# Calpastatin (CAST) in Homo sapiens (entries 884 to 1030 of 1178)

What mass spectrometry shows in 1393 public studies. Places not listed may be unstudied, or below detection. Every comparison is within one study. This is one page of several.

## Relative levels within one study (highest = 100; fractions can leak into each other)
- fractions of MDA-MB-231 cells: motile vesicles 100, blebbisomes 89, large extracellular vesicles 62, small extracellular vesicles 48

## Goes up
- human A431 epidermoid carcinoma cells; gefitinib (48 h) vs untreated, both with control siRNA: 1.3x (n=3)
- human A673 Ewing sarcoma cells with doxycycline-inducible EWSR1-FLI1 shRNA; doxycycline-induced EWSR1-FLI1 knockdown vs untreated: 2.4x (n=3)
- human acute myeloid leukemia cells sorted by cell-cycle state; quiescent (G0) vs cycling (G1): 1.5x (n=3)
- albumin-depleted amniotic fluid from pregnant women; about 26 weeks vs about 20 weeks of gestation: 1.8x (n=7)
- albumin-depleted amniotic fluid from pregnant women; about 31-33 weeks vs about 20 weeks of gestation: 1.9x (n=7)
- chromatin fraction of human BLaER1 cells; 24 h after induction vs uninduced, both DMSO vehicle: 2.3x (n=3)
- engineered cardiac microtissues from human embryonic stem cell-derived cardiomyocytes and fibroblasts; hESC-macrophage engraftment vs no macrophages, day 3: 1.8x (n=7)
- engineered cardiac microtissues from human embryonic stem cell-derived cardiomyocytes and fibroblasts; hESC-macrophage engraftment vs no macrophages, day 14: 1.7x (n=9)
- human pluripotent stem cell-derived cardiac organoids; directed maturation protocol vs serum-free protocol: 1.9x (n=4)
- cerebrospinal fluid from human patients; subarachnoid hemorrhage vs control: 1.8x (n=4)
- differentiated epithelial cells of human colon organoids grown in vitro vs stem cells of human colon organoids grown in vitro; differentiated cells vs stem cells: 1.9x (n=3)
- embryoid bodies differentiated from human hi12 iPSCs vs human hi12 induced pluripotent stem cells; embryoid bodies vs iPSCs: 1.6x (n=3)
- embryoid bodies differentiated from human H9 embryonic stem cells vs human H9 embryonic stem cells; embryoid body differentiation vs undifferentiated stem cells: 1.6x (n=3)
- embryoid bodies differentiated from human HS980 embryonic stem cells vs human HS980 embryonic stem cells; embryoid body differentiation vs undifferentiated stem cells: 2.2x (n=3)
- human EW-3 Ewing sarcoma cells with doxycycline-inducible EWSR1-ERG shRNA; doxycycline-induced EWSR1-ERG knockdown vs untreated: 1.9x (n=3)
- human EW-7 Ewing sarcoma cells with doxycycline-inducible EWSR1-FLI1 shRNA; doxycycline-induced EWSR1-FLI1 knockdown vs untreated: 2.5x (n=3)
- microdissected parenchymal regions of pancreas from pancreatic ductal adenocarcinoma patients; neoplastic parenchyma vs histologically healthy acinar parenchyma: 1.6x (n=9)
- patient-derived GNS166 glioma stem cells cultured as adherent neural stem cell cultures; 5 µM FRB44 vs untreated: 1.5x (n=4)
- human GSC456 glioblastoma stem cells; YRDC knockdown vs control knockdown, both in high threonine medium: 1.3x (n=4)
- hepatic progenitor cells (day 9 of differentiation) derived from human embryonic stem cells; HNF4A DNA-binding domain deletion vs wild type, at day 9: 2x (n=4)
- immature hepatocytes (day 16 of differentiation) derived from human embryonic stem cells; HNF4A DNA-binding domain deletion vs wild type, at day 16: 1.9x (n=4)
- human HL-60 acute myeloid leukemia cells; venetoclax-azacitidine resistant subline vs parental: 4.9x (n=4)
- human HT-1080 cells; PSTK knockout vs wild type: 1.5x (n=5)
- human HT29 colorectal cancer cells; PHD2 and GSTP1 double knockout vs control: 1.8x (n=3)
- human hTERT RPE-1 retinal pigment epithelial cells; ionizing radiation-induced senescence vs proliferating cells: 1.5x (n=4)
- NP-40-insoluble fraction of human IMR90 lung fibroblasts; replicative senescent vs proliferative, both ATP-supplemented: 2.1x (n=4)
- NP-40-soluble fraction of human IMR90 lung fibroblasts; replicative senescent vs proliferative: 1.6x (n=4)
- induced hepatocytes differentiated from human iPSCs in culture vs human induced pluripotent stem cells; induced hepatocytes vs iPSCs, both control: 3.1x (n=5)
- human iPSC-derived NGN2-induced glutamatergic neurons; differentiation time point 10 vs time point 1: 4x (n=2)
- H9 human embryonic stem cells differentiating into induced neurons by NGN2 induction; day 1 vs day 0 of neuronal differentiation: 2.2x (n=2)
- H9 human embryonic stem cells differentiating into induced neurons by NGN2 induction; day 2 vs day 0 of neuronal differentiation: 3.2x (n=2)
- H9 human embryonic stem cells differentiating into induced neurons by NGN2 induction; day 4 vs day 0 of neuronal differentiation: 3.8x (n=2)
- H9 human embryonic stem cells differentiating into induced neurons by NGN2 induction; day 6 vs day 0 of neuronal differentiation: 3.8x (n=2); this study has 2 more such comparisons
- human iPSC-derived cardiomyocytes; day 60 vs day 5 of maturation, wild type: 5x (n=3)
- human iPSC-derived endothelial cells vs human induced pluripotent stem cells; iPSC-derived endothelial cells (day 21) vs undifferentiated iPSCs: 13x (n=3)
- human induced pluripotent stem cells differentiated into keratinocytes in culture; day 17 of differentiation vs day 0: 13x (n=5)
- human jejunal enteroids derived from adult stem cells; apical-out suspension culture vs Matrigel culture, both in differentiation medium for 6 days: 1.6x (n=4)
- human JMSU1 bladder cancer cells; erdafitinib-resistant vs parental: 1.5x (n=3)
- human K029A melanoma cells; chronic BRAF-inhibitor resistant vs parental, both DMSO-treated: 1.7x (n=3)
- lysosomes isolated by Lyso-IP from human K562 CRISPRi cells (total lysosomal extract); ATP6V1E1 knockdown vs non-targeting control: 2.2x (n=3)
- adjacent non-tumour kidney tissue from patients with chromophobe renal cell carcinoma; chromophobe renal cell carcinoma tumour vs adjacent healthy kidney tissue: 3.4x (n=10)
- immortalized human KM155C25 skeletal muscle satellite cells; differentiation day 4 (96 h) vs proliferating myoblasts (day -1): 1.4x (n=3)
- formalin-fixed paraffin-embedded liver tissue from patients with hepatocellular carcinoma; lymphocyte-rich hepatocellular carcinoma vs adjacent normal tissue: 1.5x (n=13)
- human LNCaP cells grown in charcoal-stripped serum medium; 10 nM R1881 vs ethanol vehicle: 1.6x (n=3)
- human MCF7 breast cancer cells; STARD7 shRNA knockdown vs control shRNA: 2.5x (n=3)
- human MDA-MB-231 breast cancer cells; palbociclib (7 days) vs DMSO, in serum-containing medium: 1.6x (n=2)
- human MDA-MB-231 breast cancer cells; palbociclib (7 days) vs DMSO, serum-free medium for the last 24 h: 1.6x (n=3)
- serum-free culture medium of human MDA-MB-231 breast cancer cells; palbociclib (7 days) vs DMSO: 1.8x (n=3)
- human MDA-MB-231 breast cancer cells vs human MCF-10A breast epithelial cells; MDA-MB-231 triple-negative breast cancer cells vs non-tumorigenic MCF-10A cells: 1.7x (n=9)
- human MDA-MB-231 triple-negative breast cancer cells; radioresistant vs parental (radiosensitive): 2.3x (n=3)
- human MHH-ES-1 Ewing sarcoma cells with doxycycline-inducible EWSR1-FLI1 shRNA; doxycycline-induced EWSR1-FLI1 knockdown vs untreated: 2x (n=3)
- human MM.1S multiple myeloma cells; E14 (1 µM, 18 h) vs DMSO: 1.6x (n=4)
- human NB1 neuroblastoma cells; ALKAL2 (24 h) vs untreated: 1.3x (n=2)
- formalin-fixed paraffin-embedded pancreas tissue from people; pancreatic ductal adenocarcinoma vs normal: 2.9x (n=9)
- human PaTu-8902 pancreatic cancer cells; 5 uM brequinar (7 days) vs DMSO: 1.5x (n=3)
- human POE Ewing sarcoma cells with doxycycline-inducible EWSR1-FLI1 shRNA; doxycycline-induced EWSR1-FLI1 knockdown vs untreated: 1.5x (n=3)
- human RD-ES Ewing sarcoma cells with doxycycline-inducible EWSR1-FLI1 shRNA; doxycycline-induced EWSR1-FLI1 knockdown vs untreated: 2x (n=3)
- human SH-SY5Y neuroblastoma cells; heterozygous USP7 knockout vs wild type, undifferentiated: 1.6x (n=3)
- human SH-SY5Y neuroblastoma cells; heterozygous USP7 knockout vs wild type, differentiated: 1.7x (n=3)
- human SH-SY5Y neuroblastoma cells; FT671 vs DMSO, undifferentiated: 1.9x (n=3)
- human SKOV3-IP1 ovarian cancer cells; 500 nM decitabine vs untreated: 1.5x (n=3)
- human SUM159 breast cancer cells; MZ1-resistant vs parental: 1.5x (n=4)
- formalin-fixed paraffin-embedded testis biopsies from men with azoospermia; hypospermatogenesis vs obstructive azoospermia with normal spermatogenesis: 2.6x (n=9)
- formalin-fixed paraffin-embedded testis biopsies from men with azoospermia; Sertoli cell only syndrome vs obstructive azoospermia with normal spermatogenesis: 4.5x (n=9)
- human naive pluripotent stem cells differentiated in 2D culture toward trophectoderm; 2% DMSO vs N2B27 medium without DMSO: 9.5x
- human U251 glioblastoma cells under continuous temozolomide treatment; temozolomide for 21 days vs untreated: 1.5x (n=5)
- extracellular vesicles from human U266 multiple myeloma cells vs extracellular vesicles from human MM.1s multiple myeloma cells; U266 EVs vs MM.1s EVs: 10x (n=3)
- urine of adult people; CKD stage 5 vs CKD stage 1: 6.5x (n=9)
- tissue-engineered human veins; reconditioning with whole blood vs decellularized: 5.8x (n=15)
- human WPMY-1 prostate stromal cells; miR-141 overexpression vs scrambled control: 1.5x (n=3)

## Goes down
- human 22Rv1 prostate cancer cells vs human RWPE-1 benign prostate epithelial cells; 22Rv1 prostate cancer cells vs benign RWPE-1 cells, both in MEM: 17x (n=3)
- human A1847 ovarian cancer cells; thalidomide-degrader-resistant vs parental: 1.6x (n=4)
- conditioned medium of human adipocytes differentiated in culture from adipose-derived stem cells; HSL siRNA knockdown vs control GFP siRNA: 1.5x (n=8)
- primary human brain astrocytes cultured from healthy cortical tissue; HIV-1 and SARS-CoV-2 co-infection vs mock: 1.3x (n=3)
- primary B cells isolated from human peripheral blood and cultured; EBV infection (2 days) vs uninfected: 1.6x (n=3)
- primary B cells isolated from human peripheral blood and cultured; EBV infection (4 days) vs uninfected: 2.8x (n=3)
- primary B cells isolated from human peripheral blood and cultured; EBV infection (7 days) vs uninfected: 3x (n=3)
- primary B cells isolated from human peripheral blood and cultured; EBV infection (14 days) vs uninfected: 3.1x (n=3)
- primary B cells isolated from human peripheral blood and cultured; EBV infection (28 days) vs uninfected: 3.2x (n=3)
- sorted CD14++CD16- classical blood monocytes of adults; ARDS vs healthy control: 3.3x (n=4)
- human bone marrow-derived mesenchymal stromal cells expanded in culture; adipogenic differentiation (14 days) vs undifferentiated: 4.9x (n=5)
- human bone marrow reticulocytes vs human circulating reticulocytes isolated from peripheral blood; bone marrow (immature) reticulocytes vs circulating reticulocytes: 1.6x (n=4)
- human BT-549 breast cancer cells vs human MCF-10A breast epithelial cells; BT-549 triple-negative breast cancer cells vs non-tumorigenic MCF-10A cells: 1.9x (n=9)
- colorectal carcinoma tissue vs colorectal adenoma tissue; colorectal cancer vs adenoma: 1.5x (n=30)
- 10-week cortical organoids differentiated from human induced pluripotent stem cells vs human induced pluripotent stem cells (UCLiOO017-A-1 line); cortical organoids (IDMA medium) vs undifferentiated iPSCs: 9.4x (n=3)
- human neural stem cells differentiated in culture for 14 days vs human neural stem cells in culture; 14 days of differentiation (PBS) vs undifferentiated: 1.7x (n=3)
- human neocortex-derived neuroepithelial stem cell cultures; 30 days of differentiation vs undifferentiated stem cells: 1.7x (n=3)
- human neocortex-derived neuroepithelial stem cell cultures; 60 days of differentiation vs undifferentiated stem cells: 2.7x (n=3)
- human neocortex-derived neuroepithelial stem cell cultures; 120 days of differentiation vs undifferentiated stem cells: 2.4x (n=2)
- adipocytes differentiated in culture from stromal vascular fraction cells of human subcutaneous adipose tissue; rosiglitazone vs solvent control: 1.7x (n=7)
- human DLD-1 colorectal cancer cells; WEHI-092 (10 µM, 6 h) vs DMSO: 1.6x (n=5)
- human DLD-1 colorectal adenocarcinoma cells; WEHI-092 (6 h) vs DMSO: 1.6x (n=5)
- esophageal biopsies from humans; Barrett's esophagus vs normal esophagus: 7.2x (n=5)
- laser-microdissected epithelial cells from human fallopian tube lesions and high-grade serous carcinoma; invasive carcinoma vs FOXJ1-negative epithelium: 2.4x (n=6)
- human HCC827 lung adenocarcinoma cells; gefitinib-resistant HCC827/GR vs parental HCC827: 1.5x (n=3)
- human HCCLM3 hepatocellular carcinoma cells; TGFB1 (10 ng/mL, 48 h) vs untreated: 2.2x (n=3)
- human HEK293T cells; MG132 vs DMSO in complete medium: 2.3x (n=4)
- human HEK293T cells; MG132 vs DMSO in cysteine-free medium: 2.5x (n=4)
- human HMC3 microglial cells; narciclasine (24 h) vs DMSO: 1.6x (n=3)
- human HMC3 microglial cells; Torin2 (24 h) vs DMSO: 1.7x (n=3)
- human hiPSC-derived Ngn2-induced neurons vs human hiPSCs; Ngn2-induced neurons (18 days) vs hiPSCs: 2x (n=2)
- day-12 induced neurons derived from human H9 embryonic stem cells; FAM134A/B/C triple knockout vs wild type: 1.4x (n=3)
- day-12 induced neurons derived from human H9 embryonic stem cells; ATG12 knockout vs wild type: 1.3x (n=3)
- human iPSC-derived cells carrying doxycycline-inducible NGN2, cultured feeder-free; day 14 of neuronal induction vs undifferentiated iPSCs: 2.1x (n=3)
- human induced pluripotent stem cells 201B7 vs human dermal fibroblasts HDF1388 in culture; iPSC 201B7 vs parental dermal fibroblasts: 2.9x (n=3)
- infrarenal abdominal aorta tissue from human adults; aneurysm tissue without thrombus vs control aorta: 1.8x (n=5)
- laser-microdissected inner epidermis (excluding stratum corneum) of human skin biopsies; lesional psoriasis skin vs healthy control skin: 1.6x (n=8)
- decellularized extracellular matrix deposited by iPSC-derived cardiac fibroblasts; pro-fibrotic conditions (no bFGF, higher seeding density) vs control (bFGF): 2.4x (n=3)
- human induced pluripotent stem cells differentiated into keratinocytes in culture; passage 0 vs day 17 of differentiation: 2.5x (n=5)
- human KOLF2.1J iPSCs differentiated into neurons in culture; day 7 of neuronal differentiation vs undifferentiated iPSCs: 3.4x (n=5)
- human KOLF2.1J iPSCs differentiated into neurons in culture; day 10 of neuronal differentiation vs undifferentiated iPSCs: 4.1x (n=5)
- human KOLF2.1J iPSCs differentiated into neurons in culture; day 14 of neuronal differentiation vs undifferentiated iPSCs: 3.8x (n=5)
- human KOLF2.1J iPSCs differentiated into neurons in culture; day 21 of neuronal differentiation vs undifferentiated iPSCs: 4.7x (n=5)
- human KOLF2.1J iPSCs differentiated into neurons in culture; day 28 of neuronal differentiation vs undifferentiated iPSCs: 4.1x (n=5)
- human iPSC-derived (KOLF2.1J) neurons differentiated for 21 days; HSV-1 (MOI 0.1, 5 days) vs mock infection: 4.6x (n=3)
- human Ff-I01 iPSCs differentiated into hepatocyte-like cells in 2D culture; day 7 of differentiation vs day 0 iPSCs: 2.6x (n=3)
- human Ff-I01 iPSCs differentiated into hepatocyte-like cells in 2D culture; day 11 of differentiation vs day 0 iPSCs: 1.6x (n=3)
- human Ff-I01 iPSCs differentiated into hepatocyte-like cells in 2D culture; day 13 of differentiation vs day 0 iPSCs: 1.8x (n=3)
- human Ff-I01 iPSCs differentiated into hepatocyte-like cells in 2D culture; day 17 of differentiation vs day 0 iPSCs: 2.4x (n=2)
- human LNCaP prostate cancer cells vs human RWPE-1 benign prostate epithelial cells; LNCaP prostate cancer cells vs benign RWPE-1 cells, both in MEM: 15x (n=3)
- human LUHMES cells differentiated towards neurons in culture; day 15 of differentiation vs day 0, wild type: 1.6x (n=3)
- airway cells laser-microdissected from human lung tissue sections; fibrotic uninvolved airways vs non-fibrotic control airways: 2x (n=6)
- airway cells laser-microdissected from human lung tissue sections; fibrotic honeycomb airways vs non-fibrotic control airways: 1.8x (n=6)
- early-stage non-small cell lung cancer tumours; large cell neuroendocrine carcinoma vs adenocarcinoma: 2x (n=10)
- human MCF7 breast cancer cells; long-term estrogen-deprived (LTED) vs parental, both serum-starved and unstimulated: 2x (n=3)
- human MCF7 breast cancer cells; tamoxifen-resistant (TAMR) vs parental, both serum-starved and unstimulated: 1.9x (n=3)
- human MCF7 breast cancer cells; long-term estrogen-deprived (LTED) cells in their own estrogen-free medium vs parental cells in normal medium: 1.5x (n=3)
- human MCF7 breast cancer cells; tamoxifen-resistant (TAMR) cells with 4-hydroxytamoxifen vs parental cells in normal medium: 1.7x (n=3)
- human MDA-MB-468 breast cancer cells; CD44 siRNA knockdown vs control: 1.4x (n=3)
- human NB1 neuroblastoma cells; ALKAL2 with lorlatinib vs ALKAL2 alone, 24 h: 1.4x (n=2)
- human NCI-H510 small cell lung cancer cells with doxycycline-inducible ONECUT2; ONECUT2 induction with doxycycline vs uninduced: 1.9x (n=4)
- human PC3 prostate cancer cells vs human RWPE-1 benign prostate epithelial cells; PC3 prostate cancer cells vs benign RWPE-1 cells, both in MEM: 4x (n=3)
- human ReNcell neural stem cells differentiated into neurons; day 18 vs day 0 of neuronal induction, 3D culture: 1.6x (n=2)
- human SH-SY5Y neuroblastoma cells; differentiated vs undifferentiated, wild type: 1.7x (n=3)
- full-thickness skin biopsies from leg wounds of healthy older adults; 2 days after wounding vs 1 day after wounding: 2x (n=14)
- full-thickness skin biopsies from leg wounds of healthy older adults; 7 days after wounding vs 1 day after wounding: 2.1x (n=14)
- undifferentiated human THP-1 monocytic cells; 20 nm ammonium gold nanoparticles (15 µg/mL, 24 h) vs untreated: 1.6x (n=3)
- culture supernatant of human THP-1 cells; TNF plus cycloheximide (4 h) vs before treatment: 3.2x (n=4)
- tumour interstitial fluid from human skin tumour biopsies; squamous cell carcinoma vs basal cell carcinoma: 2.4x (n=7)
- human U937 promonocytic cells; DON plus prostratin vs untreated: 1.3x (n=3)
- urothelial bladder cancer tissue from patients; stage T2-T3 grade 3 vs stage Ta grade 1 tumours: 3.2x (n=6)

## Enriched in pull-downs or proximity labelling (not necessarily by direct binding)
- anti-FLAG pull-downs from human A549 cells; FLAG-Usp25 pull-down vs FLAG tag alone, both infected with influenza A H1N1pdm virus: quantified only in Usp25 infected (n=3)
- neutravidin pull-downs of biotinylated proteins from human adipocytes differentiated in culture from adipose-derived progenitor cells; PLIN1-APEX2 labeling vs negative control without H2O2, both with forskolin: quantified only in PLIN1 Fsk (n=3)
- streptavidin pull-downs from human HCT116 cells; RPN11-tag pull-down vs untagged wild-type control, both crosslinked: 3.2x (n=2)
- co-immunoprecipitations from human HEK293 cells; PLPBP co-immunoprecipitation vs control IgG: quantified only in PLPBP IP (n=4)
- human 293T cells expressing APEX2 alone or APEX2-tagged ER exit site components; APEX2-SEC13 vs APEX2 alone, in parental cells: quantified only in PAR SEC13 (n=4)